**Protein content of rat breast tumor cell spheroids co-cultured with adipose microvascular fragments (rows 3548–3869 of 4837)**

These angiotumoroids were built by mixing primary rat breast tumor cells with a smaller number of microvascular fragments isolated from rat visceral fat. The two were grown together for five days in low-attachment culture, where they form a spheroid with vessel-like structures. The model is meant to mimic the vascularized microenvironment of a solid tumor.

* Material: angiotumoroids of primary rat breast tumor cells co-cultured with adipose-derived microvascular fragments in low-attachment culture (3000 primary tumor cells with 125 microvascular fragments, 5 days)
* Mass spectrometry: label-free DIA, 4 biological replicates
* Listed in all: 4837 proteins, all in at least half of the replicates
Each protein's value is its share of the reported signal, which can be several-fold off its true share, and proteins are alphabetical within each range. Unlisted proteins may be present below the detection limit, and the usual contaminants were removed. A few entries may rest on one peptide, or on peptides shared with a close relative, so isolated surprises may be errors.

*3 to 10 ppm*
Gene	Protein id	Protein name
AABR07067814.1	D3ZAS1	40S ribosomal protein S2
Acaca	P11497	Acetyl-CoA carboxylase 1
Acbd5	A0FKI7	Acyl-CoA-binding domain-containing protein 5
Adck5	G3V9I7	AarF domain containing kinase 5
Adi1	Q562C9	Acireductone dioxygenase
Afdn	O35889	Afadin
Agl	D4AEH9	Glycogen debranching enzyme
Akap1	O88884	A-kinase anchor protein 1, mitochondrial
Aldh5a1	P51650	Succinate-semialdehyde dehydrogenase, mitochondrial
Alkbh3	Q5XIC8	Alpha-ketoglutarate-dependent dioxygenase alkB homolog 3
Anapc2	F7EWF8	Anaphase-promoting complex subunit 2
Anapc4	D3ZUB7	Anaphase-promoting complex subunit 4
Apbb1ip	D3ZDZ1	Amyloid beta precursor protein binding family B member 1 interacting protein
Arhgap5	A0A0G2K7N9	Rho GTPase activating protein 5
Asap1	Q1AAU6	Arf-GAP with SH3 domain, ANK repeat and PH domain-containing protein 1
Atg16l1	D3ZFK6	Autophagy related 16-like 1
Atp2a1	Q64578	Sarcoplasmic/endoplasmic reticulum calcium ATPase 1
Atp2b4	Q64542	Plasma membrane calcium-transporting ATPase 4
Atp2c1	Q64566	Calcium-transporting ATPase type 2C member 1
Avl9	A0A8I5ZNY0	AVL9 cell migration associated
Axl	E9PSY0	receptor protein-tyrosine kinase
Becn1	Q91XJ1	Beclin-1
Bloc1s2	Q32WR5	Biogenesis of lysosome-related organelles complex-1 subunit 2
Bloc1s4	G3V6R9	Biogenesis of lysosomal organelles complex 1 subunit 4
Bnip3l	Q4G086	BCL2 interacting protein 3 like
Borcs6	Q66H43	BLOC-1-related complex subunit 6
C1galt1	Q9JJ05	Glycoprotein-N-acetylgalactosamine 3-beta-galactosyltransferase 1
Camsap1	D3Z8E6	Calmodulin-regulated spectrin-associated protein 1
Carmil1	A0A0G2JXG7	Capping protein regulator and myosin 1 linker 1
Casp1	P43527	Caspase-1
Casp7	A0A8I5ZQU7	Caspase 7
Casp8	Q9JHX4	Caspase-8
Ccdc126	B5DEZ3	Coiled-coil domain containing 126
Ccdc97	D4A4L2	Coiled-coil domain containing 97
Ccn1	Q9ES72	CCN family member 1
Ccndbp1	Q5BK06	Cyclin-D1-binding protein 1
Cd2bp2	B4F786	Cd2 (cytoplasmic tail) binding protein 2
Cdc42ep4	B1WC33	CDC42 effector protein 4
Cdc5l	O08837	Cell division cycle 5-like protein
Cdh11	F1MAH6	Cadherin 11
Cdh2	Q9Z1Y3	Cadherin-2
Cemip2	A0A0G2JZA7	hyaluronoglucosaminidase
Champ1	B5DEG7	Chromosome alignment maintaining phosphoprotein 1
Chchd5	B0BMY5	Coiled-coil-helix-coiled-coil-helix domain containing 5
Clcc1	Q9WU61	Chloride channel CLIC-like protein 1
Clu	P05371	Clusterin
Cnot10	Q5XIA4	CCR4-NOT transcription complex subunit 10
Cnot7	B3DMA5	poly(A)-specific ribonuclease
Cog3	Q5XHZ8	Conserved oligomeric Golgi complex subunit 3
Col15a1	A0A0G2JV12	Collagen type XV alpha 1 chain
Cops7b	D3ZU52	COP9 signalosome subunit 7B
Cpeb4	A0A0G2K3Y6	Cytoplasmic polyadenylation element binding protein 4
Cpsf3	G3V6W7	Cleavage and polyadenylation specific factor 3
Crlf3	A0A8I6AEZ7	Cytokine receptor-like factor 3
Cstf1	Q5BJQ6	Cleavage stimulation factor subunit 1
Ctdp1	A0A0G2K0J7	protein-serine/threonine phosphatase
Cttnbp2nl	D4A8X8	CTTNBP2 N-terminal like
Cul4a	F7FNG5	Cullin 4A
Cux1	P53565	Homeobox protein cut-like 1
Cyb5r4	Q68EJ0	Cytochrome b5 reductase 4
Cyp4f5	P51870	Cytochrome P450 4F5
Cyth2	P63035	Cytohesin-2
Daglb	P0C1S9	Diacylglycerol lipase-beta
Dcaf7	B2RZ68	DDB1 and CUL4 associated factor 7
Dctn6	D4ADD8	Dynactin subunit 6
Dcxr	Q920P0	L-xylulose reductase
Ddah1	O08557	N(G),N(G)-dimethylarginine dimethylaminohydrolase 1
Dhrs4	Q8VID1	Dehydrogenase/reductase SDR family member 4
Dhx30	Q5BJS0	ATP-dependent RNA helicase DHX30
Dhx9	A0A8I6ABZ7	RNA helicase
Dip2b	A0A0G2JY22	Disco-interacting protein 2 homolog B
Dkc1	P40615	H/ACA ribonucleoprotein complex subunit DKC1
Dnaja3	A0A0G2K5E4	DnaJ heat shock protein family (Hsp40) member A3
Dnajb9	P97554	DnaJ homolog subfamily B member 9
Dnajc9	A0A8I5ZVX9	DnaJ heat shock protein family (Hsp40) member C9
Dock11	F1LQ91	Dedicator of cytokinesis 11
Dpp8	D3ZHQ1	Dipeptidylpeptidase 8
Ebag9	Q5PQP2	Receptor-binding cancer antigen expressed on SiSo cells
Ednra	P26684	Endothelin-1 receptor
Elmo2	G3V982	Engulfment and cell motility 2
Emp3	Q9QYW5	Epithelial membrane protein 3
Enpp4	D4A2W1	Ectonucleotide pyrophosphatase/phosphodiesterase 4
ENSRNOG00000068905	A0A8I6ALG5	Glyceraldehyde 3-phosphate dehydrogenase NAD(P) binding domain-containing protein
Exoc4	Q62824	Exocyst complex component 4
Exoc5	P97878	Exocyst complex component 5
Exoc7	O54922	Exocyst complex component 7
Exoc8	O54924	Exocyst complex component 8
Fam219a	D4AAI7	Family with sequence similarity 219, member A
Fbxo38	D3ZIK8	F-box protein 38
Fdft1	Q02769	Squalene synthase
Fgf2	P13109	Fibroblast growth factor 2
Flot1	Q9Z1E1	Flotillin-1
Fmnl3	A0A8I6ART4	Formin-like 3
Fnbp1	Q8R511	Formin-binding protein 1
Fndc3a	A0A8I5ZVT2	Fibronectin type III domain containing 3a
Fuca2	Q6AYS4	Plasma alpha-L-fucosidase
Gdap2	Q66H63	Ganglioside-induced differentiation-associated-protein 2
Ginm1	D3ZJB2	Glycoprotein integral membrane 1
Gpm6b	Q9JJK1	Neuronal membrane glycoprotein M6-b
Gtf2b	P62916	Transcription initiation factor IIB
Gtf2e1	G3V992	General transcription factor IIE subunit 1
Gtf2f1	Q6AY96	General transcription factor IIF subunit 1
Hdhd5	A0A8I6A520	Haloacid dehalogenase like hydrolase domain containing 5
Hebp1	B4F7C7	Heme binding protein 1
Hexim1	Q5M9G1	Protein HEXIM1
Hint3	Q8K3P7	Adenosine 5'-monophosphoramidase HINT3
Hmgn3	Q66H40	High mobility group nucleosome-binding domain-containing protein 3
Hp1bp3	Q6P747	Heterochromatin protein 1-binding protein 3
Hsd17b8	Q6MGB5	(3R)-3-hydroxyacyl-CoA dehydrogenase
Hycc1	A0A8I5ZKS4	Family with sequence similarity 126, member A
Il1a	P16598	Interleukin-1 alpha
Ipo8	A0A0G2K6J6	Importin 8
Irf3	F7EXX5	Interferon regulatory factor 3
Isoc2	Q5U3Z3	Isochorismatase domain-containing protein 2
Jam3	Q68FQ2	Junctional adhesion molecule C
Jph2	Q2PS20	Junctophilin-2
Jund	P52909	Transcription factor JunD
Kdelr1	Q569A6	ER lumen protein-retaining receptor 1
Kdm1a	A0A0G2K736	Lysine-specific histone demethylase
Kif13b	A0A0G2K8Z9	Kinesin family member 13B
Kif1b	O88658	Kinesin-like protein KIF1B
Kif3b	D3ZI07	Kinesin-like protein
Klhl22	D3ZZC3	Kelch-like protein 22
L2hgdh	D3ZVS2	L-2-hydroxyglutarate dehydrogenase
Lacc1	D3ZCD2	Laccase domain containing 1
Lage3	D3ZPW6	Uncharacterized protein
Lancl1	Q9QX69	Glutathione S-transferase LANCL1
Larp4b	D3ZF45	La ribonucleoprotein 4B
Ldaf1	Q6UK00	Lipid droplet assembly factor 1
Limd1	B5DEH0	LIM domain-containing protein 1
LOC102547850	A0A8I6ATS8	15 kDa interferon-responsive protein-like
Lonp2	Q3MIB4	Lon protease homolog 2, peroxisomal
Lrba	A0A0G2JYR4	LPS responsive beige-like anchor protein
Lrrc57	Q5FVI3	Leucine-rich repeat-containing protein 57
Lrrc8a	Q4V8I7	Volume-regulated anion channel subunit LRRC8A
Lrrc8c	Q498T9	Volume-regulated anion channel subunit LRRC8C
Map4k5	D3ZHL6	Mitogen-activated protein kinase kinase kinase kinase 5
Mapk1ip1l	D3ZNX9	Mitogen-activated protein kinase 1 interacting protein 1-like
Masp1	Q8CHN8	Mannan-binding lectin serine protease 1
Mcam	Q9EPF2	Cell surface glycoprotein MUC18
Mcm5	E9PTS4	DNA replication licensing factor MCM5
Mecp2	Q00566	Methyl-CpG-binding protein 2
Mettl26	Q497C3	Methyltransferase-like 26
Mettl7a	Q3KRE2	Methyltransferase like 7A
Mgat1	Q09325	Alpha-1,3-mannosyl-glycoprotein 2-beta-N-acetylglucosaminyltransferase
Mindy3	D3Z916	Ubiquitin carboxyl-terminal hydrolase MINDY
Mnat1	F7EX11	CDK-activating kinase assembly factor MAT1
Mpz	P06907	Myelin protein P0
Mrgprf	P23749	Mas-related G-protein coupled receptor member F
Mrpl10	P0C2C4	Large ribosomal subunit protein uL10m
Mrpl17	Q6PDW6	Large ribosomal subunit protein bL17m
Mrpl20	B2GV62	Mitochondrial ribosomal protein L20
Mrpl28	D3ZJY1	39S ribosomal protein L28, mitochondrial
Mrpl30	P0C2C1	Large ribosomal subunit protein uL30m
Mrpl40	P83565	Large ribosomal subunit protein mL40
Mrpl51	D3ZPE6	39S ribosomal protein L51, mitochondrial
Mrps14	B2RYT4	Mitochondrial ribosomal protein S14
Mrps16	A0A8I5ZXC8	Mitochondrial ribosomal protein S16
Mrps6	A0A8I5ZVY2	Mitochondrial ribosomal protein S6
Mrto4	A0A8I5ZWZ6	Ribosome assembly factor mrt4
Msra	Q923M1	Mitochondrial peptide methionine sulfoxide reductase
Mta1	Q62599	Metastasis-associated protein MTA1
Mthfd2l	D3ZUA0	Bifunctional methylenetetrahydrofolate dehydrogenase/cyclohydrolase 2, mitochondrial
Mvk	P17256	Mevalonate kinase
Myo6	A0A8I6ACM8	Unconventional myosin-VI
Naa35	Q6DKG0	N-alpha-acetyltransferase 35, NatC auxiliary subunit
Nadk	A0A8I6AFT7	NAD(+) kinase
Nagpa	G3V6D1	N-acetylglucosamine-1-phosphodiester alpha-N-acetylglucosaminidase
Nat1	P50297	Arylamine N-acetyltransferase 1
Ncs1	P62168	Neuronal calcium sensor 1
Ndufb11	D4A7L4	NADH dehydrogenase [ubiquinone] 1 beta subcomplex subunit 11, mitochondrial
Nelfe	A0A8J8XR86	Negative elongation factor E
Nmt2	A0A8I5ZWZ4	Glycylpeptide N-tetradecanoyltransferase
Nudcd3	A0A8I5Y9V8	NudC domain containing 3
Nudt1	P53369	Oxidized purine nucleoside triphosphate hydrolase
Nup43	B0BNB5	LOC683983 protein
Nxf1	O88984	Nuclear RNA export factor 1
Nxn	A0A8I6A4C2	Nucleoredoxin
Osbpl2	Q5BK47	Oxysterol-binding protein
Oxa1l	D3ZRH1	OXA1L, mitochondrial inner membrane protein
Pacsin3	G3V9N7	Protein kinase C and casein kinase substrate in neurons 3
Parp14	F1LZ05	Poly [ADP-ribose] polymerase
Pcdh7	Q68HB8	Protocadherin 7
Pcyt2	O88637	Ethanolamine-phosphate cytidylyltransferase
Pdf	F1LVY9	Peptide deformylase
Pdpr	A0A8I5ZQQ3	Pyruvate dehydrogenase phosphatase regulatory subunit
Pds5b	Q6TRW4	Sister chromatid cohesion protein PDS5 homolog B
Pex19	Q9QYU1	Peroxisomal biogenesis factor 19
Pex3	Q9JJK4	Peroxisomal biogenesis factor 3
Pf4	P06765	Platelet factor 4
Phlda3	Q5PQT7	Pleckstrin homology-like domain family A member 3
Pi4ka	O08662	Phosphatidylinositol 4-kinase alpha
Pilra	F1M5V8	Paired immunoglobulin-like type 2 receptor alpha-like
Pkig	F7F4X2	cAMP-dependent protein kinase inhibitor gamma
Pkn2	O08874	Serine/threonine-protein kinase N2
Plau	P29598	Urokinase-type plasminogen activator
Plaur	P49616	Urokinase plasminogen activator surface receptor
Plekha5	E9PTG5	Pleckstrin homology domain containing A5
Plekhb2	A0A8I6AN59	Pleckstrin homology domain containing B2
Plekhf2	B1WBV4	Pleckstrin homology and FYVE domain containing 2
Pmvk	Q5RK24	Phosphomevalonate kinase
Polr2b	G3V8Y5	DNA-directed RNA polymerase subunit beta
Polr2e	B0BNE2	DNA-directed RNA polymerases I, II, and III subunit RPABC1
Polr3e	D3ZP45	RNA polymerase III subunit E
Ppfibp1	A0A8I6ANB2	PPFIA binding protein 1
Ppie	A0A8I6GGK9	Peptidyl-prolyl cis-trans isomerase E
Ppp2r2d	P56932	Serine/threonine-protein phosphatase 2A 55 kDa regulatory subunit B delta isoform
Ppt2	O70489	Lysosomal thioesterase PPT2
Ppwd1	D3ZVP6	Peptidylprolyl isomerase domain and WD repeat containing 1
Prkca	P05696	Protein kinase C alpha type
Ptdss1	Q5PQL5	Phosphatidylserine synthase 1
Ptpra	Q03348	Receptor-type tyrosine-protein phosphatase alpha
Pum2	A0A0G2K8F9	Pumilio RNA-binding family member 2
Pus10	A0A0G2K0U8	tRNA pseudouridine(55) synthase
Pus7	D4ADZ9	Pseudouridine synthase 7
Pycr1	D3ZXI0	Pyrroline-5-carboxylate reductase
Q642A4	Q642A4	UPF0598 protein C8orf82 homolog
Qtrt2	A0A1W2Q6P4	Queuine tRNA-ribosyltransferase accessory subunit 2
Rab43	Q53B90	Ras-related protein Rab-43
Rabgef1	A0A8I6ABA8	RAB guanine nucleotide exchange factor 1
Rae1	Q3SWS8	mRNA export factor
Ralgapb	P86410	Ral GTPase-activating protein subunit beta
Raly	E9PTI6	RALY heterogeneous nuclear ribonucleoprotein
Ranbp10	D3Z7Z5	RAN binding protein 10
Rasa3	Q9QYJ2	Ras GTPase-activating protein 3
Rbbp5	D3ZC01	RB binding protein 5, histone lysine methyltransferase complex subunit
Rbm26	D3ZRC3	RNA binding motif protein 26
Relb	D4A8H1	RELB proto-oncogene, NF-kB subunit
Reps1	A0A8I6GJC5	RALBP1 associated Eps domain containing 1
Rfk	Q6AYA7	riboflavin kinase
Rmdn1	Q4G069	Regulator of microtubule dynamics protein 1
Rmnd1	E9PU34	Required for meiotic nuclear division 1 homolog
Romo1	D4A742	Reactive oxygen species modulator 1
Rpap3	Q68FQ7	RNA polymerase II-associated protein 3
Rpl22l1	D3ZSF9	Ribosomal protein L22 like 1
Rprd1a	D4AAU4	Regulation of nuclear pre-mRNA domain-containing protein
Rras2	Q5BJU0	RAS related 2
S1pr2	P47752	Sphingosine 1-phosphate receptor 2
Sacs	D4A1D3	Sacsin molecular chaperone
Samd4b	D4A769	Sterile alpha motif domain containing 4B
Scly	Q68FT9	Selenocysteine lyase
Selenon	F1LTZ2	Selenoprotein N
Selenos	Q8VHV8	Selenoprotein S
Setd3	G3V6U9	Actin-histidine N-methyltransferase
Sft2d3	D3ZV26	Vesicle transport protein
Sgpp1	Q99P55	Sphingosine-1-phosphate phosphatase 1
Shoc2	Q6AYI5	Leucine-rich repeat protein SHOC-2
Siae	P82450	Sialate O-acetylesterase
Slc25a37	Q66H23	Mitoferrin-1
Slc29a3	Q80WK7	Equilibrative nucleoside transporter 3
Slc35e1	P0C6B1	Solute carrier family 35 member E1
Slc8b1	Q6AXS0	Mitochondrial sodium/calcium exchanger protein
Slfn5	A0A096MK60	Schlafen family member 5
Smarca5	A0A8I5ZQQ5	SWI/SNF related, matrix associated, actin dependent regulator of chromatin, subfamily a, member 5
Smc3	P97690	Structural maintenance of chromosomes protein 3
Smim26	D4ABV0	Small integral membrane protein 26
Smpd4	A0A8I6B4V4	Sphingomyelin phosphodiesterase 4
Sms-ps2	A0A8I6AVR1	Spermine synthase, pseudogene 1
Snrpc	D3ZCL3	U1 small nuclear ribonucleoprotein C
Spart	E9PT90	Spartin
Srsf10	A0A8J8XB26	Serine and arginine rich splicing factor 10
St3gal4	P61131	CMP-N-acetylneuraminate-beta-galactosamide-alpha-2,3-sialyltransferase 4
Stam2	Q5XHY7	Signal transducing adapter molecule 2
Stard3	Q5U2T5	StAR-related lipid transfer protein 3
Stk38l	A4GW50	Serine/threonine kinase 38 like
Stn1	Q6AYD2	CST complex subunit STN1
Strn4	F1M6V8	Striatin 4
Stx16	A0A0G2K528	Syntaxin 16
Stx3	Q08849	Syntaxin-3
Supt6h	A0A0G2K0J0	Transcription elongation factor spt6
Supv3l1	Q5EBA1	ATP-dependent RNA helicase SUPV3L1, mitochondrial
Sympk	A0A0G2K1E5	Symplekin
Szrd1	Q5XIA2	SUZ RNA-binding domain-containing
Taok3	Q53UA7	Serine/threonine-protein kinase TAO3
Tapt1	D4A533	Transmembrane anterior posterior transformation 1
Tbc1d17	B1H264	TBC1 domain family, member 17
Thbs2	D4A2G6	Thrombospondin 2
Thnsl2	Q5M7T9	Threonine synthase-like 2
Thumpd3	A0A8I6A2Z6	THUMP domain containing 3
Tjp1	A0A0G2K2P5	Tight junction protein ZO-1
Tm7sf2	Q5BK21	Transmembrane 7 superfamily member 2
Tmem87b	D4A7B6	Transmembrane protein 87B
Tmem97	Q5U3Y7	Sigma intracellular receptor 2
Tmlhe	Q91ZW6	Trimethyllysine dioxygenase, mitochondrial
Tom1l2	A0A8I5ZP70	Target of myb1 like 2 membrane trafficking protein
Tor1b	Q2M2S1	Torsin
Tpmt	Q9Z0T0	Thiopurine S-methyltransferase
Trip12	F1LP64	E3 ubiquitin-protein ligase TRIP12
Trip4	B5DEP5	Thyroid hormone receptor interactor 4
Trmt6	D3ZVK3	tRNA (adenine(58)-N(1))-methyltransferase non-catalytic subunit TRM6
Trmt61a	Q6AY46	tRNA (adenine(58)-N(1))-methyltransferase catalytic subunit TRMT61A
Tsen34	Q5XIB7	tRNA-splicing endonuclease subunit Sen34
Tspan4	Q5BK80	Tetraspanin
Tsr1	D3ZEM8	TSR1, ribosome maturation factor
Tsr2	A0A8I5ZLR7	Pre-rRNA-processing protein TSR2 homolog
Ttc17	B5DEL3	Tetratricopeptide repeat protein 17
Ttc33	A0A8I6ANT7	Tetratricopeptide repeat domain 33
Ttc38	D4ACL2	Tetratricopeptide repeat protein 38
Tubgcp2	B2RYP8	Gamma-tubulin complex component
Txlna	B2GV14	Taxilin alpha
Ube2q1	B2GV55	Ubiquitin conjugating enzyme E2 Q1
Ube3a	F1M7B8	Ubiquitin-protein ligase E3A
Uhrf2	D3ZK36	E3 ubiquitin-protein ligase UHRF
Uprt	A0A8I6G3Q5	Uracil phosphoribosyltransferase homolog
Usp10	Q3KR59	Ubiquitin carboxyl-terminal hydrolase 10
Usp24	F1LSM0	ubiquitinyl hydrolase 1
Uxs1	Q5PQX0	UDP-glucuronic acid decarboxylase 1
Vps37c	B5DFF4	VPS37C subunit of ESCRT-I
Vps51	F1M4I4	Vacuolar protein sorting-associated protein 51 homolog
Wars2	F1M8H2	tryptophan--tRNA ligase
Wdfy1	A0A0G2K3L8	WD repeat and FYVE domain containing 1
Wdr13	G3V6Q3	Uncharacterized protein
Wdr18	Q499N3	WD repeat-containing protein 18
Wdr47	G3V9M3	WD repeat domain 47
Wdr6	Q5XFW6	tRNA (34-2'-O)-methyltransferase regulator WDR6
Wdr82	M0R565	WD repeat domain 82
Wfs1	E9PT53	Wolframin ER transmembrane glycoprotein
Xpr1	A0A8I6ABE7	Xenotropic and polytropic retrovirus receptor 1
Xrcc5	G3V817	X-ray repair cross-complementing protein 5
Yrdc	Q499R4	Threonylcarbamoyl-AMP synthase
Ythdf2	A0A8I6ABJ9	YTH domain-containing family protein
Zmiz1	D4AE97	Zinc finger, MIZ-type containing 1